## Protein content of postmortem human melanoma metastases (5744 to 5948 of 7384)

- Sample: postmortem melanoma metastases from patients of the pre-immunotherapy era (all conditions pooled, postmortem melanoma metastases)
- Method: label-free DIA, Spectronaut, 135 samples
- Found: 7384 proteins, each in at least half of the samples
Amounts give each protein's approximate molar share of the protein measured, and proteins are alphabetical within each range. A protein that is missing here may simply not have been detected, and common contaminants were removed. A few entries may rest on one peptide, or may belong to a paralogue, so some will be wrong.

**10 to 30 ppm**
gene	protein_name
ABCB10	ATP-binding cassette sub-family B member 10, mitochondrial
ABL2	Tyrosine-protein kinase ABL2
ACSM2B	Acyl-coenzyme A synthetase ACSM2B, mitochondrial
ADAMTS4	A disintegrin and metalloproteinase with thrombospondin motifs 4
ADGRG1	Adhesion G-protein coupled receptor G1
AGPAT4	1-acyl-sn-glycerol-3-phosphate acyltransferase delta
AGXT	Alanine--glyoxylate aminotransferase
ANAPC4	Anaphase-promoting complex subunit 4
AP3S2	AP-3 complex subunit sigma-2
ARFRP1	ADP-ribosylation factor-related protein 1
ARHGEF10	Rho guanine nucleotide exchange factor 10
ARHGEF25	Rho guanine nucleotide exchange factor 25
ARL15	ADP-ribosylation factor-like protein 15
ASCC3	Activating signal cointegrator 1 complex subunit 3
ATE1	Arginyl-tRNA--protein transferase 1
ATL1	Atlastin-1
ATXN2	Ataxin-2
BCAR1	Breast cancer anti-estrogen resistance protein 1
BIRC6	Dual E2 ubiquitin-conjugating enzyme/E3 ubiquitin-protein ligase BIRC6
BLOC1S6	Biogenesis of lysosome-related organelles complex 1 subunit 6
C9orf78	Splicing factor C9orf78
CADPS	Calcium-dependent secretion activator 1
CANT1	Soluble calcium-activated nucleotidase 1
CCDC9B	Coiled-coil domain-containing protein 9B
CD38	ADP-ribosyl cyclase/cyclic ADP-ribose hydrolase 1
CD93	Complement component C1q receptor
CDA	Cytidine deaminase
CDK2AP1	Cyclin-dependent kinase 2-associated protein 1
CEMIP2	Cell surface hyaluronidase CEMIP2
CFHR5	Complement factor H-related protein 5
CFP	Properdin
CHCHD5	Coiled-coil-helix-coiled-coil-helix domain-containing protein 5
CHML	Rab proteins geranylgeranyltransferase component A 2
CIB1	Calcium and integrin-binding protein 1
CKMT1A	Creatine kinase U-type, mitochondrial
COX11	Cytochrome c oxidase assembly protein COX11, mitochondrial
CPE	Carboxypeptidase E
CSNK1G3	Casein kinase I isoform gamma-3
CTDP1	RNA polymerase II subunit A C-terminal domain phosphatase
CTU2	Cytoplasmic tRNA 2-thiolation protein 2
CWF19L1	CWF19-like protein 1
CYP2U1	Cytochrome P450 2U1
CYRIA	CYFIP-related Rac1 interactor A
DAGLB	Diacylglycerol lipase-beta
DCAF6	DDB1- and CUL4-associated factor 6
DCLK1	Serine/threonine-protein kinase DCLK1
DCUN1D5	DCN1-like protein 5
DDX52	Probable ATP-dependent RNA helicase DDX52
DENND4C	DENN domain-containing protein 4C
DGLUCY	D-glutamate cyclase, mitochondrial
DHX16	Pre-mRNA-splicing factor ATP-dependent RNA helicase DHX16
DHX29	ATP-dependent RNA helicase DHX29
DNAJB14	DnaJ homolog subfamily B member 14
DNAJC25	DnaJ homolog subfamily C member 25
DOCK11	Dedicator of cytokinesis protein 11
DOCK5	Dedicator of cytokinesis protein 5
DOCK6	Dedicator of cytokinesis protein 6
DPY19L3	Protein C-mannosyl-transferase DPY19L3
DSG2	Desmoglein-2
DSG3	Desmoglein-3
DTNA	Dystrobrevin alpha
DVL2	Segment polarity protein dishevelled homolog DVL-2
EED	Polycomb protein EED
EFNB1	Ephrin-B1
EGFR	Epidermal growth factor receptor
EVL	Ena/VASP-like protein
EXOC6	Exocyst complex component 6
EXTL2	Exostosin-like 2
EYA3	Protein phosphatase EYA3
FAM107B	Protein FAM107B
FAM8A1	Protein FAM8A1
FAR1	Fatty acyl-CoA reductase 1
FCSK	L-fucose kinase
FEM1C	Protein fem-1 homolog C
FGL2	Fibroleukin
FPGT	Fucose-1-phosphate guanylyltransferase
FRMD8	FERM domain-containing protein 8
FUT8	Alpha-(1,6)-fucosyltransferase
GEMIN2	Gem-associated protein 2
GEMIN6	Gem-associated protein 6
GET1	Guided entry of tail-anchored proteins factor 1
GNPTG	N-acetylglucosamine-1-phosphotransferase subunit gamma
GPC1	Glypican-1
HAUS4	HAUS augmin-like complex subunit 4
HIGD2A	HIG1 domain family member 2A, mitochondrial
HIRA	Protein HIRA
IDS	Iduronate 2-sulfatase
IFT172	Intraflagellar transport protein 172 homolog
INPP4A	Inositol polyphosphate-4-phosphatase type I A
INTS3	Integrator complex subunit 3
INTS5	Integrator complex subunit 5
IQSEC1	IQ motif and SEC7 domain-containing protein 1
IRS2	Insulin receptor substrate 2
ITGAE	Integrin alpha-E
KATNA1	Katanin p60 ATPase-containing subunit A1
KIF13A	Kinesin-like protein KIF13A
KIF14	Kinesin-like protein KIF14
KLHL22	Kelch-like protein 22
KPTN	KICSTOR complex protein kaptin
LETMD1	LETM1 domain-containing protein 1
LRMDA	Leucine-rich melanocyte differentiation-associated protein
LTN1	E3 ubiquitin-protein ligase listerin
LYST	Lysosomal-trafficking regulator
MADD	MAP kinase-activating death domain protein
MALSU1	Mitochondrial assembly of ribosomal large subunit protein 1
MAN2A2	Alpha-mannosidase 2x
MAPK7	Mitogen-activated protein kinase 7
MBD1	Methyl-CpG-binding domain protein 1
MBP	Myelin basic protein
MED17	Mediator of RNA polymerase II transcription subunit 17
METTL16	RNA N(6)-adenosine-methyltransferase METTL16
MITF	Microphthalmia-associated transcription factor
MRM1	rRNA methyltransferase 1, mitochondrial
MRPL33	Large ribosomal subunit protein bL33m
MSH3	DNA mismatch repair protein Msh3
MTMR1	Phosphatidylinositol-3-phosphate phosphatase MTMR1
MTSS2	Protein MTSS 2
MYH3	Myosin-3
MYH7	Myosin-7
NADK	NAD kinase
NAV1	Neuron navigator 1
NDUFAF5	Arginine-hydroxylase NDUFAF5, mitochondrial
NEK4	Serine/threonine-protein kinase Nek4
NFATC2	Nuclear factor of activated T-cells, cytoplasmic 2
NFIB	Nuclear factor 1 B-type
NFKBIB	NF-kappa-B inhibitor beta
NHEJ1	Non-homologous end-joining factor 1
NMRAL1	NmrA-like family domain-containing protein 1
NOB1	RNA-binding protein NOB1
NOTCH2	Neurogenic locus notch homolog protein 2
NR2C2	Nuclear receptor subfamily 2 group C member 2
NSA2	Ribosome biogenesis protein NSA2 homolog
NSRP1	Nuclear speckle splicing regulatory protein 1
NUF2	Kinetochore protein Nuf2
ORC2	Origin recognition complex subunit 2
OSBPL3	Oxysterol-binding protein-related protein 3
PANK2	Pantothenate kinase 2, mitochondrial
PARP12	Protein mono-ADP-ribosyltransferase PARP12
PARVG	Gamma-parvin
PEG10	Retrotransposon-derived protein PEG10
PHKG2	Phosphorylase b kinase gamma catalytic chain, liver/testis isoform
PHLDB2	Pleckstrin homology-like domain family B member 2
PHYHD1	Phytanoyl-CoA dioxygenase domain-containing protein 1
PIPOX	Peroxisomal sarcosine oxidase
PLEKHA1	Pleckstrin homology domain-containing family A member 1
POLD3	DNA polymerase delta subunit 3
POLE	DNA polymerase epsilon catalytic subunit A
POLR3E	DNA-directed RNA polymerase III subunit RPC5
POMGNT1	Protein O-linked-mannose beta-1,2-N-acetylglucosaminyltransferase 1
PRG2	Bone marrow proteoglycan
PRKCI	Protein kinase C iota type
PRR12	Proline-rich protein 12
PTCD1	Pentatricopeptide repeat-containing protein 1, mitochondrial
PTPMT1	Phosphatidylglycerophosphatase and protein-tyrosine phosphatase 1
PTPRM	Receptor-type tyrosine-protein phosphatase mu
RALGAPA1	Ral GTPase-activating protein subunit alpha-1
RASA3	Ras GTPase-activating protein 3
RASSF4	Ras association domain-containing protein 4
RBM19	Probable RNA-binding protein 19
RBM27	RNA-binding protein 27
RELCH	RAB11-binding protein RELCH
RIN3	Ras and Rab interactor 3
RMC1	Regulator of MON1-CCZ1 complex
RNF13	E3 ubiquitin-protein ligase RNF13
RNF185	E3 ubiquitin-protein ligase RNF185
ROBO1	Roundabout homolog 1
SCAF11	Protein SCAF11
SCARF2	Scavenger receptor class F member 2
SDC1	Syndecan-1
SETDB1	Histone-lysine N-methyltransferase SETDB1
SHARPIN	Sharpin
SIL1	Nucleotide exchange factor SIL1
SIX1	Homeobox protein SIX1
SLC35B1	Solute carrier family 35 member B1
SLC7A1	High affinity cationic amino acid transporter 1
SNX11	Sorting nexin-11
SORL1	Sortilin-related receptor
SPECC1L	Cytospin-A
TAF6L	TAF6-like RNA polymerase II p300/CBP-associated factor-associated factor 65 kDa subunit 6L
TARS3	Threonine--tRNA ligase 2, cytoplasmic
TBX2	T-box transcription factor TBX2
TCAF1	TRPM8 channel-associated factor 1
THSD4	Thrombospondin type-1 domain-containing protein 4
TIMM10B	Mitochondrial import inner membrane translocase subunit Tim10 B
TMEM181	Transmembrane protein 181
TMEM41A	Transmembrane protein 41A
TMEM9	Proton-transporting V-type ATPase complex assembly regulator TMEM9
TNFAIP3	Tumor necrosis factor alpha-induced protein 3
TRIAP1	TP53-regulated inhibitor of apoptosis 1
TRIM26	Tripartite motif-containing protein 26
TRIP4	Activating signal cointegrator 1
TSPAN13	Tetraspanin-13
TSPAN9	Tetraspanin-9
UBAP2	Ubiquitin-associated protein 2
UBR1	E3 ubiquitin-protein ligase UBR1
UHRF1	E3 ubiquitin-protein ligase UHRF1
UNK	RING finger protein unkempt homolog
URB2	Unhealthy ribosome biogenesis protein 2 homolog
USP34	Ubiquitin carboxyl-terminal hydrolase 34
USP4	Ubiquitin carboxyl-terminal hydrolase 4
VPS39	Vam6/Vps39-like protein
WDR55	WD repeat-containing protein 55
WIPF2	WAS/WASL-interacting protein family member 2
ZNF512B	Zinc finger protein 512B
ZNF516	Zinc finger protein 516